Title: CD44 antigen (CD44) in Homo sapiens (entries 1 to 277 of 1388)

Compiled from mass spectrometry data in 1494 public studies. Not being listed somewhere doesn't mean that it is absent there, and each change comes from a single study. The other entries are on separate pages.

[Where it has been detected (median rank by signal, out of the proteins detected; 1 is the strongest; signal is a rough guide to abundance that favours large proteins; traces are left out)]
BLM cells — rank 41 of 7700 (1 study)
SNU-423 cells — rank 53 of 6600 (1 study)
cultured adipocytes — rank 54 of 6000 (1 study)
glioma stem cells — rank 62 of 7000 (3 studies, 34 to 260)
adipose tissue mast cells — rank 41 of 3000 (1 study)
skin mast cells — rank 53 of 2900 (1 study)
urine — rank 26 of 700 (16 studies, middle half 14 to 48)
hTERT-BJ-5ta fibroblasts — rank 52 of 2300 (1 study)
valve interstitial cells — rank 94 of 7600 (1 study)
MEL202 R625G-DEG cells — rank 100 of 7900 (1 study)
synovial fibroblasts — rank 55 of 2200 (3 studies, 53 to 210)
ReN-derived astrocytes — rank 57 of 2300 (1 study)
olfactory neuroepithelial cells — rank 66 of 2900 (1 study)
SCC-25 cells — rank 73 of 3300 (1 study)
SK-MEL-147 cells — rank 120 of 8000 (1 study)
UPMM3 cells — rank 77 of 3200 (1 study)
fibroblasts (Homo sapiens with Human betaherpesvirus 5) — rank 110 of 6900 (1 study)
OECM-1 cells — rank 110 of 6700 (1 study)
3D bone model — rank 83 of 3300 (1 study)
MDA-MB-435 cells — rank 68 of 2000 (1 study)
mature monocyte-derived dendritic cells (Homo sapiens with human herpesvirus 1) — rank 94 of 3800 (1 study)
mature monocyte-derived dendritic cells — rank 95 of 3800 (1 study)
pancreatic cancer cells — rank 130 of 7000 (2 studies, 68 to 190)
PEO1 cells — rank 120 of 6300 (1 study)
PANC-1 and stellate cell co-culture — rank 74 of 2200 (1 study)
renal proximal tubular epithelial cells — rank 140 of 7500 (1 study)
glioblastoma stem cells — rank 88 of 2900 (2 studies, 37 to 140)
renal proximal tubular epithelial cells (Homo sapiens with BK polyomavirus) — rank 140 of 7500 (1 study)
monocyte-derived mature dendritic cells (Homo sapiens with Human alphaherpesvirus 1) — rank 100 of 3900 (1 study)
IMR-90 cells — rank 140 of 7500 (1 study)
monocyte-derived mature dendritic cells — rank 100 of 3900 (1 study)
lung microvascular endothelial cells — rank 110 of 4600 (1 study)
WaGa cells (Homo sapiens with Merkel cell polyomavirus) — rank 110 of 4200 (1 study)
KGN cells — rank 110 of 4100 (3 studies, 75 to 160)
CuFi-5 cells — rank 100 of 3700 (1 study)
HSMM-C3 cells — rank 110 of 4100 (1 study)
monocyte-derived mature dendritic cells (Homo sapiens with Human alphaherpesvirus 2) — rank 110 of 3900 (1 study)
mature monocyte-derived dendritic cells (Homo sapiens with human herpesvirus 2) — rank 110 of 3800 (1 study)
iPSC-derived astrocytes — rank 150 of 6800 (4 studies, 85 to 420)
PANC-1 cells — rank 110 of 3800 (10 studies, middle half 72 to 210)
MRC-5 cells (Homo sapiens with Simian adenovirus Y25 with Severe acute respiratory syndrome coronavirus 2) — rank 140 of 5900 (1 study)
UPMM2 cells — rank 100 of 3000 (1 study)
HSC-6 cells — rank 100 of 3200 (1 study)
trophectoderm stem cells — rank 100 of 3000 (1 study)
dermal fibroblasts — rank 140 of 5300 (10 studies, middle half 97 to 200)
DKFZ-BT66 cells — rank 150 of 5700 (1 study)
adipose-derived stem cells — rank 110 of 3100 (1 study)
circulating osteoprogenitor cells — rank 110 of 2900 (1 study)
HFF-1 cells (Homo sapiens with Human betaherpesvirus 5) — rank 150 of 5100 (1 study)
MRC-5 cells — rank 120 of 3500 (3 studies, 70 to 600)
kidney tubular epithelial cells — rank 200 of 9200 (1 study)
OMM2.3 cells — rank 120 of 3300 (1 study)
triple-negative breast cancer cells — rank 100 of 2300 (1 study)
gingival fibroblasts (Homo sapiens with Human alphaherpesvirus 1) — rank 160 of 5200 (1 study)
iPSC-derived astrocytes (Homo sapiens with JC polyomavirus) — rank 190 of 7600 (1 study)
brainstem — rank 140 of 4000 (1 study)
foreskin fibroblasts — rank 120 of 3000 (3 studies, 59 to 260)
ME-1 cells — rank 170 of 5800 (1 study)
bone marrow stromal cells — rank 120 of 2800 (2 studies, 59 to 180)
HT-1080 cells — rank 160 of 5000 (5 studies, 130 to 240)
gastric cancer cell lines — rank 200 of 7500 (1 study)
HFF-1 cells — rank 160 of 4700 (4 studies, 56 to 160)
oral squamous cell carcinoma — rank 160 of 4600 (1 study)
DKFZ-BT40 cells — rank 180 of 5600 (1 study)
A549-ACE2 cells (Homo sapiens with Severe acute respiratory syndrome-related coronavirus) — rank 180 of 5700 (1 study)
UPMD2 cells — rank 140 of 3200 (1 study)
H1975 cells — rank 130 of 3000 (1 study)
PeTa cells — rank 150 of 3700 (1 study)
hTERT RPE-1 cells — rank 210 of 7100 (3 studies, 160 to 250)
BJ-5ta cells — rank 200 of 6400 (1 study)
astrocytes (Homo sapiens with Human immunodeficiency virus 1 with Severe acute respiratory syndrome coronavirus 2) — rank 190 of 5600 (1 study)
blood — rank 150 of 3400 (1 study)
skin fibroblasts — rank 160 of 3800 (9 studies, middle half 81 to 190)
fibroblasts — rank 200 of 5700 (6 studies, 74 to 560)
LN-18 cells — rank 120 of 2300 (1 study)
U251 cells — rank 200 of 5400 (3 studies, 96 to 440)
decidua — rank 120 of 1900 (1 study)
cytotrophoblast progenitor cells — rank 140 of 2900 (1 study)
HFF-1 cells (Homo sapiens with Monkeypox virus) — rank 150 of 3000 (1 study)
pericytes (Homo sapiens with Severe acute respiratory syndrome coronavirus 2) — rank 220 of 6500 (1 study)
astrocytes (Homo sapiens with Severe acute respiratory syndrome coronavirus 2) — rank 200 of 5600 (1 study)
SUIT-2 cells — rank 130 of 2300 (2 studies, 110 to 160)
T24 cells — rank 230 of 6400 (2 studies, 190 to 260)
MelJuSo cells — rank 200 of 5000 (2 studies, 190 to 220)
A375R cells — rank 220 of 5600 (1 study)
podocytes — rank 150 of 2700 (2 studies)
N/TERT-1 keratinocytes — rank 240 of 6900 (1 study)
MIA PaCa-2 cells — rank 210 of 5100 (13 studies, middle half 140 to 380)
Merkel cell carcinoma xenograft tumor (Homo sapiens with Mus musculus) — rank 300 of 11000 (1 study)
SK-HEP-1 cells — rank 180 of 3600 (1 study)
dental pulp stem cells — rank 190 of 4400 (1 study)
RCC4 cells — rank 230 of 6300 (1 study)
BT12 cells — rank 150 of 2400 (1 study)
WI-38 cells — rank 150 of 2500 (1 study)
U-87 MG cells — rank 220 of 5200 (4 studies, 59 to 320)
medulla oblongata — rank 170 of 2900 (1 study)
LX-2 cells — rank 260 of 7300 (2 studies, 110 to 420)
aortic valve — rank 190 of 3800 (1 study)
prostate cancer cells — rank 210 of 4500 (2 studies, 160 to 270)
urothelial cells — rank 280 of 7500 (1 study)
monocyte-derived macrophages — rank 200 of 3900 (10 studies, middle half 130 to 400)
HUVEC-CS cells — rank 250 of 5900 (1 study)
Calu-3 cells — rank 280 of 7400 (2 studies, 220 to 340)
placenta barrier model — rank 280 of 7000 (1 study)
RPTEC/TERT1 cells — rank 190 of 3300 (2 studies, 190 to 200)
bone marrow stromal stem cells — rank 200 of 3700 (1 study)
MDA-MB-231 cells — rank 220 of 4100 (39 studies, middle half 160 to 330)
urothelial cells (Homo sapiens with BK polyomavirus) — rank 290 of 7500 (1 study)
bronchial epithelial cells — rank 210 of 3700 (3 studies, 120 to 320)
MDA-MB-436 cells — rank 140 of 1600 (1 study)
LPS141 cells — rank 280 of 6600 (1 study)
mesangial cells — rank 300 of 6800 (1 study)
92-1 cells — rank 190 of 2900 (1 study)
pancreatic cancer cell lines — rank 210 of 3500 (1 study)
BT40 cells — rank 240 of 4600 (1 study)
JHOC-5 cells — rank 300 of 6900 (2 studies, 140 to 460)
bone marrow mesenchymal progenitor cells — rank 210 of 3500 (1 study)
Hs 766T cells — rank 180 of 2400 (2 studies, 120 to 240)
kidney endothelial cells — rank 340 of 8500 (1 study)
pericytes (Homo sapiens with Human immunodeficiency virus 1 with Severe acute respiratory syndrome coronavirus 2) — rank 300 of 6500 (1 study)
RH36 cells — rank 240 of 4300 (1 study)
HFE145 cells — rank 180 of 2400 (1 study)
MFM223 and MDA-MB-231 cells — rank 320 of 6900 (1 study)
HFFF2 cells — rank 310 of 6700 (1 study)
H4 cells — rank 270 of 5100 (1 study)
esophageal epithelium — rank 190 of 2500 (1 study)
SU.86.86 cells — rank 340 of 7900 (1 study)
epidermal keratinocytes — rank 210 of 2900 (3 studies, 160 to 560)
skin-derived mast cells — rank 250 of 4100 (1 study)
infected red blood cells (Plasmodium falciparum with Homo sapiens) — rank 170 of 1900 (1 study)
IVF culture medium — rank 37 of 88 (1 study)
MDA-MB-415 cells — rank 250 of 4000 (1 study)
A-498 cells — rank 290 of 5300 (2 studies, 130 to 450)
KYSE-270 cells — rank 360 of 8300 (1 study)
KG-1a cells — rank 310 of 6000 (1 study)
WM239A cells — rank 340 of 7200 (1 study)
PSN1 cells — rank 380 of 8900 (1 study)
brain endothelial cells — rank 380 of 8500 (1 study)
myotubes — rank 200 of 2500 (3 studies, 160 to 950)
melanoma — rank 350 of 7300 (3 studies, 210 to 1100)
EA.hy926 cells — rank 370 of 7900 (2 studies, 120 to 610)
GAMG cells — rank 350 of 7000 (2 studies, 170 to 530)
menstrual blood-derived mesenchymal stem cells — rank 150 of 1300 (1 study)
meibomian gland carcinoma cells — rank 260 of 3800 (1 study)
thoracic aorta — rank 340 of 6800 (1 study)
Calu-3 cells (Homo sapiens with Severe acute respiratory syndrome coronavirus 2) — rank 360 of 7400 (4 studies, 310 to 800)
A549 cells (Homo sapiens with Influenza A virus) — rank 360 of 7100 (4 studies, 240 to 440)
epithelial cells — rank 230 of 2900 (1 study)
cholangiocytes — rank 370 of 7500 (1 study)
lung endothelial cells — rank 400 of 8500 (1 study)
RD cells — rank 380 of 7700 (2 studies, 270 to 480)
HMC3 cells — rank 390 of 8100 (2 studies, 130 to 640)
cancer-associated fibroblasts — rank 350 of 6700 (2 studies, 160 to 550)
1321N1 cells — rank 450 of 11000 (1 study)
melanoma tumor — rank 230 of 2700 (1 study)
municipal wastewater influent (microbial community with Homo sapiens) — rank 420 of 9000 (1 study)
macrophages — rank 270 of 3600 (2 studies, 220 to 320)
HFFF-TERT fibroblasts (Homo sapiens with Vaccinia virus) — rank 370 of 6900 (2 studies, 210 to 530)
NCI-H1975 cells — rank 330 of 5500 (2 studies, 160 to 510)
astrocytes — rank 280 of 4000 (3 studies, 210 to 460)
WPMY-1 cells — rank 250 of 3100 (1 study)
bronchoalveolar lavage fluid — rank 200 of 1800 (5 studies, 72 to 300)
tumor pericytes — rank 340 of 5600 (1 study)
OKF6/TERT1 cells — rank 300 of 4100 (1 study)
NUGC cells — rank 220 of 2200 (1 study)
bone marrow mesenchymal stromal cells — rank 320 of 4800 (2 studies, 100 to 550)
glioblastoma — rank 270 of 3200 (7 studies, 28 to 2200)
mammary xenograft tumor (Homo sapiens with Mus musculus) — rank 420 of 8100 (1 study)
BJ fibroblasts — rank 240 of 2500 (1 study)
osteoblasts — rank 400 of 7100 (1 study)
MM.1S cells — rank 360 of 5600 (8 studies, middle half 260 to 680)
KG-1 cells — rank 370 of 6000 (1 study)
head and neck squamous cell carcinoma tumor — rank 470 of 9200 (1 study)
ACHN cells — rank 290 of 3400 (1 study)
143B cells — rank 340 of 4500 (1 study)
monocyte-derived dendritic cells — rank 230 of 2100 (1 study)
OCI-AML5 cells — rank 390 of 5900 (1 study)
intracellular in epithelial cells (Pseudomonas aeruginosa with Homo sapiens) — rank 330 of 4200 (1 study)
A549 cells — rank 400 of 6200 (32 studies, middle half 220 to 490)
Caki-2 cells — rank 230 of 2100 (2 studies, 220 to 250)
liver endothelial cells — rank 470 of 8400 (1 study)
lung fibroblasts on scaffold — rank 100 of 390 (1 study)
A549 cells (Homo sapiens with Influenza B virus) — rank 380 of 5300 (1 study)
cardiac endothelial cells — rank 480 of 8400 (1 study)
SF188 cells — rank 280 of 2800 (1 study)
hepatic stellate cells — rank 420 of 6400 (1 study)
intestine — rank 260 of 2400 (2 studies, 200 to 320)
A549 cells (Homo sapiens with Severe acute respiratory syndrome coronavirus 2) — rank 340 of 4100 (4 studies, 190 to 770)
A375 cells — rank 390 of 5500 (15 studies, middle half 340 to 600)
MDA-MB-468 cells — rank 400 of 5600 (5 studies, 180 to 1400)
bronchial epithelial cells (Homo sapiens with Severe acute respiratory syndrome-related coronavirus) — rank 390 of 5400 (1 study)
AC16 cells — rank 430 of 6500 (2 studies, 280 to 580)
HPNE cells — rank 270 of 2600 (2 studies, 180 to 360)
myoblasts (Homo sapiens with Zika virus) — rank 310 of 3300 (1 study)
bronchial epithelial cells (Homo sapiens with Severe acute respiratory syndrome coronavirus 2) — rank 400 of 5400 (1 study)
dermal interstitial fluid — rank 190 of 1300 (1 study)
1BR3-hTERT cells — rank 470 of 7400 (1 study)
muscle-tendon tissue — rank 300 of 3000 (1 study)
HT-29 cells — rank 460 of 7100 (6 studies, 260 to 1400)
oral squamous cell carcinoma tissue — rank 230 of 1700 (1 study)
outer foreskin — rank 140 of 600 (1 study)
HCC1937 cells — rank 360 of 4100 (1 study)
amniotic fluid cells — rank 240 of 1800 (3 studies, 200 to 280)
colon organoids — rank 410 of 5400 (2 studies, 290 to 540)
ARPE-19 cells — rank 460 of 6600 (2 studies, 440 to 480)
high-grade glioma — rank 330 of 3500 (2 studies, 290 to 380)
cardiac fibroblasts — rank 320 of 3200 (2 studies, 270 to 380)
induced regulatory T cells — rank 340 of 3500 (1 study)
SCC61 cells — rank 330 of 3300 (1 study)
synovial membrane — rank 480 of 7000 (1 study)
MD55A3 cells — rank 520 of 7700 (1 study)
NCI-H1650 cells — rank 340 of 3300 (1 study)
inner foreskin — rank 140 of 580 (1 study)
Hs 578T cells — rank 450 of 5800 (1 study)
DAOY cells — rank 460 of 5900 (2 studies, 51 to 870)
ES-2 cells — rank 410 of 4800 (1 study)
mesenchymal stem cells — rank 410 of 4800 (4 studies, 250 to 640)
endometrial stromal cells — rank 220 of 1300 (1 study)
HFFF-TERT fibroblasts — rank 500 of 6900 (2 studies, 270 to 740)
OVCAR-8 cells — rank 470 of 6000 (3 studies, 410 to 610)
cerebrospinal fluid — rank 160 of 720 (31 studies, middle half 120 to 230)
OCI-AML3 cells — rank 400 of 4300 (3 studies, 200 to 580)
PNT1A cells — rank 450 of 5300 (1 study)
HFFF-TERT fibroblasts (Homo sapiens with Human betaherpesvirus 5) — rank 520 of 7000 (2 studies, 390 to 640)
SK-N-SH cells (Homo sapiens with West Nile virus) — rank 350 of 3200 (1 study)
HBEC3-KT cells — rank 430 of 4600 (1 study)
Caki-1 cells — rank 300 of 2200 (3 studies, 230 to 360)
pancreatic stellate cells — rank 330 of 2600 (2 studies, 200 to 460)
SKM-1 cells — rank 500 of 6000 (1 study)
synovial fluid — rank 140 of 490 (1 study)
H1944 cells — rank 330 of 2700 (1 study)
LS180 cells — rank 670 of 11000 (1 study)
OMM2.5 cells — rank 380 of 3400 (1 study)
neuroepithelial stem cells — rank 380 of 3200 (1 study)
spleen — rank 380 of 3200 (1 study)
tumor-associated macrophages — rank 460 of 4700 (2 studies, 250 to 660)
ERα-CALUX cells — rank 460 of 4700 (1 study)
H226 cells — rank 380 of 3100 (1 study)
BEAS-2B cells — rank 480 of 5100 (2 studies, 180 to 790)
white matter — rank 300 of 2000 (6 studies, 90 to 1700)
fibroblasts (Homo sapiens with Murine respirovirus) — rank 580 of 7300 (1 study)
SK-MEL-28 cells — rank 570 of 7000 (2 studies, 510 to 640)
SNU-C5 cells (Homo sapiens with Escherichia coli) — rank 660 of 9100 (1 study)
LN-229 cells — rank 300 of 2000 (2 studies, 260 to 350)
SUM159PT cells — rank 510 of 5600 (6 studies, 170 to 1400)
RPE1 cells — rank 380 of 3000 (5 studies, 110 to 420)
SNU-387 cells — rank 550 of 6300 (2 studies, 260 to 850)
bone marrow leukemic blasts — rank 320 of 2200 (1 study)
SD-1 cells — rank 530 of 5700 (1 study)
MEG-01 cells — rank 600 of 7300 (2 studies)
SK-OV-3 cells — rank 440 of 3900 (5 studies, 250 to 1000)
SNU-C5 cells — rank 630 of 8000 (1 study)
regulatory T cells — rank 390 of 3100 (1 study)
KM12C cells — rank 580 of 6800 (1 study)
SK-N-SH cells (Homo sapiens with Japanese encephalitis virus) — rank 400 of 3200 (1 study)
QBI-293 cells — rank 590 of 7000 (1 study)
tumor interstitial fluid — rank 260 of 1400 (2 studies, 190 to 340)
SW1990 cells — rank 600 of 7000 (1 study)
786-O cells — rank 310 of 1900 (2 studies, 270 to 360)
pancreatic islets — rank 490 of 4700 (3 studies, 290 to 4100)
HFE cells — rank 300 of 1700 (1 study)
NCH82 cells — rank 370 of 2600 (1 study)
iPSC-derived myoblasts — rank 550 of 5700 (1 study)
NB4 cells — rank 510 of 4900 (2 studies, 320 to 690)
AC16 cells (Homo sapiens with Severe acute respiratory syndrome coronavirus 2) — rank 480 of 4400 (1 study)
BT-549 cells — rank 560 of 5900 (4 studies, 140 to 1200)
appendix — rank 330 of 2000 (1 study)
limbal epithelial stem cells — rank 470 of 4100 (1 study)
OCI-AML2 cells — rank 530 of 5200 (2 studies, 530 to 540)
bone marrow mesenchymal stem cells — rank 470 of 4000 (3 studies, 420 to 950)
lung alveoli — rank 300 of 1700 (1 study)
pericytes — rank 600 of 6500 (1 study)
HGEK-16 gingival keratinocytes (Homo sapiens with Aggregatibacter actinomycetemcomitans) — rank 430 of 3300 (1 study)
anus — rank 380 of 2600 (1 study)
bladder cancer cell lines — rank 520 of 4900 (1 study)
Kasumi-1 cells — rank 500 of 4500 (3 studies, 120 to 1400)
CD4+CCR6+ T cells — rank 530 of 5000 (1 study)